Title: Protein abundance in human HEK293 cells grown on glucose medium (mock control) [1-143 of 3447]

This is the whole-cell proteome of unmodified human HEK293 cells cultured in glucose-containing medium. The cells are the mock control for an experiment on the SARS-CoV-2 accessory protein Orf9b, so they carry no viral construct. HEK293 is a human embryonic kidney-derived line that is widely used for protein expression.

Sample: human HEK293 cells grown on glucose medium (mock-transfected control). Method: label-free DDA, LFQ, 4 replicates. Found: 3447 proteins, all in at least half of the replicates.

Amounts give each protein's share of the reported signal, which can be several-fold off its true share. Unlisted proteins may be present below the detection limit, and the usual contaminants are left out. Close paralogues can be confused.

{"gene name": "ACTG1", "accession": "P63261", "protein": "Actin, cytoplasmic 2", "amount (%)": 1.3}
{"gene name": "H4C1", "accession": "P62805", "protein": "Histone H4", "amount (%)": 1.2}
{"gene name": "HSPA1B/HSPA1A", "accession": "P0DMV9", "protein": "Heat shock 70 kDa protein 1B", "amount (%)": 1.2}
{"gene name": "EEF2", "accession": "P13639", "protein": "Elongation factor 2", "amount (%)": 1.2}
{"gene name": "EEF1A1/EEF1A1P5", "accession": "P68104", "protein": "Elongation factor 1-alpha 1", "amount (%)": 1.1}
{"gene name": "HSP90AA1", "accession": "P07900", "protein": "Heat shock protein HSP 90-alpha", "amount (%)": 1.1}
{"gene name": "GAPDH", "accession": "P04406", "protein": "Glyceraldehyde-3-phosphate dehydrogenase", "amount (%)": 1.1}
{"gene name": "ENO1", "accession": "P06733", "protein": "Alpha-enolase", "amount (%)": 0.99}
{"gene name": "TUBB4B", "accession": "P68371", "protein": "Tubulin beta-4B chain", "amount (%)": 0.87}
{"gene name": "FASN", "accession": "P49327", "protein": "Fatty acid synthase", "amount (%)": 0.86}
{"gene name": "PKM", "accession": "P14618", "protein": "Pyruvate kinase PKM", "amount (%)": 0.83}
{"gene name": "VIM", "accession": "P08670", "protein": "Vimentin", "amount (%)": 0.76}
{"gene name": "HSPA8", "accession": "P11142", "protein": "Heat shock cognate 71 kDa protein", "amount (%)": 0.7}
{"gene name": "HSP90AB1", "accession": "P08238", "protein": "Heat shock protein HSP 90-beta", "amount (%)": 0.68}
{"gene name": "H2AC20/H2AC18", "accession": "Q16777", "protein": "Histone H2A type 2-C", "amount (%)": 0.67}
{"gene name": "TUBA1A/TUBA3D/TUBA3C/…", "accession": "Q71U36", "protein": "Tubulin alpha-1A chain", "amount (%)": 0.66}
{"gene name": "HSPD1", "accession": "P10809", "protein": "60 kDa heat shock protein, mitochondrial", "amount (%)": 0.65}
{"gene name": "HNRNPA2B1", "accession": "P22626", "protein": "Heterogeneous nuclear ribonucleoproteins A2/B1", "amount (%)": 0.62}
{"gene name": "CKB", "accession": "P12277", "protein": "Creatine kinase B-type", "amount (%)": 0.6}
{"gene name": "H2BC4/H2BC12L/H2BC12/…", "accession": "P62807", "protein": "Histone H2B type 1-C/E/F/G/I", "amount (%)": 0.59}
{"gene name": "PRDX1", "accession": "Q06830", "protein": "Peroxiredoxin-1", "amount (%)": 0.55}
{"gene name": "HNRNPU", "accession": "Q00839", "protein": "Heterogeneous nuclear ribonucleoprotein U", "amount (%)": 0.53}
{"gene name": "HNRNPA1/HNRNPA1L2", "accession": "P09651", "protein": "Heterogeneous nuclear ribonucleoprotein A1", "amount (%)": 0.5}
{"gene name": "YWHAE", "accession": "P62258", "protein": "14-3-3 protein epsilon", "amount (%)": 0.5}
{"gene name": "LDHB", "accession": "P07195", "protein": "L-lactate dehydrogenase B chain", "amount (%)": 0.49}
{"gene name": "PARP1", "accession": "P09874", "protein": "Poly [ADP-ribose] polymerase 1", "amount (%)": 0.49}
{"gene name": "TPI1", "accession": "P60174", "protein": "Triosephosphate isomerase", "amount (%)": 0.48}
{"gene name": "ALDOA", "accession": "P04075", "protein": "Fructose-bisphosphate aldolase A", "amount (%)": 0.46}
{"gene name": "PRKDC", "accession": "P78527", "protein": "DNA-dependent protein kinase catalytic subunit", "amount (%)": 0.45}
{"gene name": "NPM1", "accession": "P06748", "protein": "Nucleophosmin", "amount (%)": 0.44}
{"gene name": "GPI", "accession": "P06744", "protein": "Glucose-6-phosphate isomerase", "amount (%)": 0.44}
{"gene name": "RPS27A", "accession": "P62979", "protein": "Ubiquitin-ribosomal protein eS31 fusion protein", "amount (%)": 0.43}
{"gene name": "EIF4A1", "accession": "P60842", "protein": "Eukaryotic initiation factor 4A-I", "amount (%)": 0.42}
{"gene name": "HNRNPM", "accession": "P52272", "protein": "Heterogeneous nuclear ribonucleoprotein M", "amount (%)": 0.41}
{"gene name": "CCT8", "accession": "P50990", "protein": "T-complex protein 1 subunit theta", "amount (%)": 0.4}
{"gene name": "NCL", "accession": "P19338", "protein": "Nucleolin", "amount (%)": 0.4}
{"gene name": "PPIA", "accession": "P62937", "protein": "Peptidyl-prolyl cis-trans isomerase A", "amount (%)": 0.37}
{"gene name": "HSP90B1", "accession": "P14625", "protein": "Endoplasmin", "amount (%)": 0.37}
{"gene name": "H1-2", "accession": "P16403", "protein": "Histone H1.2", "amount (%)": 0.36}
{"gene name": "HNRNPC", "accession": "P07910", "protein": "Heterogeneous nuclear ribonucleoproteins C1/C2", "amount (%)": 0.36}
{"gene name": "HNRNPK", "accession": "P61978", "protein": "Heterogeneous nuclear ribonucleoprotein K", "amount (%)": 0.36}
{"gene name": "ACTN4", "accession": "O43707", "protein": "Alpha-actinin-4", "amount (%)": 0.34}
{"gene name": "HSPA9", "accession": "P38646", "protein": "Stress-70 protein, mitochondrial", "amount (%)": 0.34}
{"gene name": "NONO", "accession": "Q15233", "protein": "Non-POU domain-containing octamer-binding protein", "amount (%)": 0.33}
{"gene name": "MYH9", "accession": "P35579", "protein": "Myosin-9", "amount (%)": 0.32}
{"gene name": "H3C15/H3-4", "accession": "Q71DI3", "protein": "Histone H3.2", "amount (%)": 0.32}
{"gene name": "ATP5F1B", "accession": "P06576", "protein": "ATP synthase F(1) complex subunit beta, mitochondrial", "amount (%)": 0.32}
{"gene name": "DHX9", "accession": "Q08211", "protein": "ATP-dependent RNA helicase A", "amount (%)": 0.31}
{"gene name": "LDHA", "accession": "P00338", "protein": "L-lactate dehydrogenase A chain", "amount (%)": 0.31}
{"gene name": "RPL4", "accession": "P36578", "protein": "Large ribosomal subunit protein uL4", "amount (%)": 0.31}
{"gene name": "CCT5", "accession": "P48643", "protein": "T-complex protein 1 subunit epsilon", "amount (%)": 0.29}
{"gene name": "ATP5F1A", "accession": "P25705", "protein": "ATP synthase F(1) complex subunit alpha, mitochondrial", "amount (%)": 0.29}
{"gene name": "CLTC", "accession": "Q00610", "protein": "Clathrin heavy chain 1", "amount (%)": 0.29}
{"gene name": "DDX21", "accession": "Q9NR30", "protein": "Nucleolar RNA helicase 2", "amount (%)": 0.29}
{"gene name": "HNRNPH1", "accession": "P31943", "protein": "Heterogeneous nuclear ribonucleoprotein H", "amount (%)": 0.28}
{"gene name": "SFPQ", "accession": "P23246", "protein": "Splicing factor, proline- and glutamine-rich", "amount (%)": 0.28}
{"gene name": "FKBP4", "accession": "Q02790", "protein": "Peptidyl-prolyl cis-trans isomerase FKBP4", "amount (%)": 0.28}
{"gene name": "CCT2", "accession": "P78371", "protein": "T-complex protein 1 subunit beta", "amount (%)": 0.27}
{"gene name": "CCT4", "accession": "P50991", "protein": "T-complex protein 1 subunit delta", "amount (%)": 0.27}
{"gene name": "FLNA", "accession": "P21333", "protein": "Filamin-A", "amount (%)": 0.27}
{"gene name": "MATR3", "accession": "P43243", "protein": "Matrin-3", "amount (%)": 0.27}
{"gene name": "MDH2", "accession": "P40926", "protein": "Malate dehydrogenase, mitochondrial", "amount (%)": 0.26}
{"gene name": "PA2G4", "accession": "Q9UQ80", "protein": "Proliferation-associated protein 2G4", "amount (%)": 0.26}
{"gene name": "NME2/NME2P1", "accession": "P22392", "protein": "Nucleoside diphosphate kinase B", "amount (%)": 0.26}
{"gene name": "CCT3", "accession": "P49368", "protein": "T-complex protein 1 subunit gamma", "amount (%)": 0.26}
{"gene name": "RPL3", "accession": "P39023", "protein": "Large ribosomal subunit protein uL3", "amount (%)": 0.26}
{"gene name": "PDIA3", "accession": "P30101", "protein": "Protein disulfide-isomerase A3", "amount (%)": 0.26}
{"gene name": "PGK1", "accession": "P00558", "protein": "Phosphoglycerate kinase 1", "amount (%)": 0.26}
{"gene name": "UCHL1", "accession": "P09936", "protein": "Ubiquitin carboxyl-terminal hydrolase isozyme L1", "amount (%)": 0.26}
{"gene name": "SLC25A5", "accession": "P05141", "protein": "ADP/ATP translocase 2", "amount (%)": 0.26}
{"gene name": "DDX5", "accession": "P17844", "protein": "Probable ATP-dependent RNA helicase DDX5", "amount (%)": 0.26}
{"gene name": "RPS3A", "accession": "P61247", "protein": "Small ribosomal subunit protein eS1", "amount (%)": 0.25}
{"gene name": "RPS4X", "accession": "P62701", "protein": "Small ribosomal subunit protein eS4, X isoform", "amount (%)": 0.25}
{"gene name": "LMNB1", "accession": "P20700", "protein": "Lamin-B1", "amount (%)": 0.25}
{"gene name": "UBA1", "accession": "P22314", "protein": "Ubiquitin-like modifier-activating enzyme 1", "amount (%)": 0.25}
{"gene name": "HNRNPL", "accession": "P14866", "protein": "Heterogeneous nuclear ribonucleoprotein L", "amount (%)": 0.25}
{"gene name": "PFN1", "accession": "P07737", "protein": "Profilin-1", "amount (%)": 0.25}
{"gene name": "ILF3", "accession": "Q12906", "protein": "Interleukin enhancer-binding factor 3", "amount (%)": 0.24}
{"gene name": "RPS3", "accession": "P23396", "protein": "Small ribosomal subunit protein uS3", "amount (%)": 0.24}
{"gene name": "SOD1", "accession": "P00441", "protein": "Superoxide dismutase [Cu-Zn]", "amount (%)": 0.24}
{"gene name": "RPL6", "accession": "Q02878", "protein": "Large ribosomal subunit protein eL6", "amount (%)": 0.24}
{"gene name": "GART", "accession": "P22102", "protein": "Trifunctional purine biosynthetic protein adenosine-3", "amount (%)": 0.23}
{"gene name": "TCP1", "accession": "P17987", "protein": "T-complex protein 1 subunit alpha", "amount (%)": 0.23}
{"gene name": "RPL7A", "accession": "P62424", "protein": "Large ribosomal subunit protein eL8", "amount (%)": 0.23}
{"gene name": "KPNB1", "accession": "Q14974", "protein": "Importin subunit beta-1", "amount (%)": 0.23}
{"gene name": "PGAM1", "accession": "P18669", "protein": "Phosphoglycerate mutase 1", "amount (%)": 0.21}
{"gene name": "RPL8", "accession": "P62917", "protein": "Large ribosomal subunit protein uL2", "amount (%)": 0.21}
{"gene name": "DYNC1H1", "accession": "Q14204", "protein": "Cytoplasmic dynein 1 heavy chain 1", "amount (%)": 0.21}
{"gene name": "AHCY", "accession": "P23526", "protein": "Adenosylhomocysteinase", "amount (%)": 0.21}
{"gene name": "VCP", "accession": "P55072", "protein": "Transitional endoplasmic reticulum ATPase", "amount (%)": 0.2}
{"gene name": "EEF1G", "accession": "P26641", "protein": "Elongation factor 1-gamma", "amount (%)": 0.2}
{"gene name": "CCT7", "accession": "Q99832", "protein": "T-complex protein 1 subunit eta", "amount (%)": 0.2}
{"gene name": "EIF5A/EIF5AL1", "accession": "P63241", "protein": "Eukaryotic translation initiation factor 5A-1", "amount (%)": 0.2}
{"gene name": "EIF3A", "accession": "Q14152", "protein": "Eukaryotic translation initiation factor 3 subunit A", "amount (%)": 0.2}
{"gene name": "RACK1", "accession": "P63244", "protein": "Small ribosomal subunit protein RACK1", "amount (%)": 0.2}
{"gene name": "P4HB", "accession": "P07237", "protein": "Protein disulfide-isomerase", "amount (%)": 0.2}
{"gene name": "TUFM", "accession": "P49411", "protein": "Elongation factor Tu, mitochondrial", "amount (%)": 0.2}
{"gene name": "CCT6A", "accession": "P40227", "protein": "T-complex protein 1 subunit zeta", "amount (%)": 0.19}
{"gene name": "DDX39B", "accession": "Q13838", "protein": "Spliceosome RNA helicase DDX39B", "amount (%)": 0.19}
{"gene name": "TUBB", "accession": "P07437", "protein": "Tubulin beta chain", "amount (%)": 0.19}
{"gene name": "STIP1", "accession": "P31948", "protein": "Stress-induced-phosphoprotein 1", "amount (%)": 0.19}
{"gene name": "CALR", "accession": "P27797", "protein": "Calreticulin", "amount (%)": 0.19}
{"gene name": "PABPC1/PABPC3", "accession": "P11940", "protein": "Polyadenylate-binding protein 1", "amount (%)": 0.19}
{"gene name": "RPL5", "accession": "P46777", "protein": "Large ribosomal subunit protein uL18", "amount (%)": 0.19}
{"gene name": "XRCC6", "accession": "P12956", "protein": "X-ray repair cross-complementing protein 6", "amount (%)": 0.19}
{"gene name": "PTBP1", "accession": "P26599", "protein": "Polypyrimidine tract-binding protein 1", "amount (%)": 0.19}
{"gene name": "GOT2", "accession": "P00505", "protein": "Aspartate aminotransferase, mitochondrial", "amount (%)": 0.19}
{"gene name": "PHGDH", "accession": "O43175", "protein": "D-3-phosphoglycerate dehydrogenase", "amount (%)": 0.18}
{"gene name": "TRIM28", "accession": "Q13263", "protein": "Transcription intermediary factor 1-beta", "amount (%)": 0.18}
{"gene name": "TKT", "accession": "P29401", "protein": "Transketolase", "amount (%)": 0.18}
{"gene name": "EPRS1", "accession": "P07814", "protein": "Bifunctional glutamate/proline--tRNA ligase", "amount (%)": 0.18}
{"gene name": "RPL7", "accession": "P18124", "protein": "Large ribosomal subunit protein uL30", "amount (%)": 0.18}
{"gene name": "RPS9", "accession": "P46781", "protein": "Small ribosomal subunit protein uS4", "amount (%)": 0.18}
{"gene name": "HSPA5", "accession": "P11021", "protein": "Endoplasmic reticulum chaperone BiP", "amount (%)": 0.18}
{"gene name": "RPS16", "accession": "P62249", "protein": "Small ribosomal subunit protein uS9", "amount (%)": 0.17}
{"gene name": "ACLY", "accession": "P53396", "protein": "ATP-citrate synthase", "amount (%)": 0.17}
{"gene name": "PRPF8", "accession": "Q6P2Q9", "protein": "Pre-mRNA-processing-splicing factor 8", "amount (%)": 0.17}
{"gene name": "RPS8", "accession": "P62241", "protein": "Small ribosomal subunit protein eS8", "amount (%)": 0.17}
{"gene name": "DDX3X/DDX3Y", "accession": "O00571", "protein": "ATP-dependent RNA helicase DDX3X", "amount (%)": 0.17}
{"gene name": "HNRNPA3", "accession": "P51991", "protein": "Heterogeneous nuclear ribonucleoprotein A3", "amount (%)": 0.17}
{"gene name": "GDI2", "accession": "P50395", "protein": "Rab GDP dissociation inhibitor beta", "amount (%)": 0.17}
{"gene name": "CFL1", "accession": "P23528", "protein": "Cofilin-1", "amount (%)": 0.17}
{"gene name": "CSE1L", "accession": "P55060", "protein": "Exportin-2", "amount (%)": 0.17}
{"gene name": "CANX", "accession": "P27824", "protein": "Calnexin", "amount (%)": 0.16}
{"gene name": "EIF4G1", "accession": "Q04637", "protein": "Eukaryotic translation initiation factor 4 gamma 1", "amount (%)": 0.16}
{"gene name": "RPS11", "accession": "P62280", "protein": "Small ribosomal subunit protein uS17", "amount (%)": 0.16}
{"gene name": "RPS19", "accession": "P39019", "protein": "Small ribosomal subunit protein eS19", "amount (%)": 0.16}
{"gene name": "PRDX6", "accession": "P30041", "protein": "Peroxiredoxin-6", "amount (%)": 0.16}
{"gene name": "RPS18", "accession": "P62269", "protein": "Small ribosomal subunit protein uS13", "amount (%)": 0.16}
{"gene name": "HSPA4", "accession": "P34932", "protein": "Heat shock 70 kDa protein 4", "amount (%)": 0.15}
{"gene name": "PHB2", "accession": "Q99623", "protein": "Prohibitin-2", "amount (%)": 0.15}
{"gene name": "SHMT2", "accession": "P34897", "protein": "Serine hydroxymethyltransferase, mitochondrial", "amount (%)": 0.15}
{"gene name": "RAN", "accession": "P62826", "protein": "GTP-binding nuclear protein Ran", "amount (%)": 0.15}
{"gene name": "RPLP0/RPLP0P6", "accession": "P05388", "protein": "Large ribosomal subunit protein uL10", "amount (%)": 0.15}
{"gene name": "MTHFD1", "accession": "P11586", "protein": "C-1-tetrahydrofolate synthase, cytoplasmic", "amount (%)": 0.15}
{"gene name": "RPL10A", "accession": "P62906", "protein": "Large ribosomal subunit protein uL1", "amount (%)": 0.15}
{"gene name": "YWHAZ", "accession": "P63104", "protein": "14-3-3 protein zeta/delta", "amount (%)": 0.15}
{"gene name": "HNRNPD", "accession": "Q14103", "protein": "Heterogeneous nuclear ribonucleoprotein D0", "amount (%)": 0.15}
{"gene name": "RPS2", "accession": "P15880", "protein": "Small ribosomal subunit protein uS5", "amount (%)": 0.15}
{"gene name": "RANBP1", "accession": "P43487", "protein": "Ran-specific GTPase-activating protein", "amount (%)": 0.15}
{"gene name": "RPL15", "accession": "P61313", "protein": "Large ribosomal subunit protein eL15", "amount (%)": 0.15}
{"gene name": "XRCC5", "accession": "P13010", "protein": "X-ray repair cross-complementing protein 5", "amount (%)": 0.15}
{"gene name": "PCBP1", "accession": "Q15365", "protein": "Poly(rC)-binding protein 1", "amount (%)": 0.15}

The most abundant proteins are the usual components of a proliferating cultured cell: actin, histones, translation elongation factors, HSP70 and HSP90 chaperones, and glycolytic enzymes such as GAPDH, enolase and pyruvate kinase. Vimentin and creatine kinase B are also prominent, which matches the mixed mesenchymal and neuronal-like character that HEK293 cells are known to have.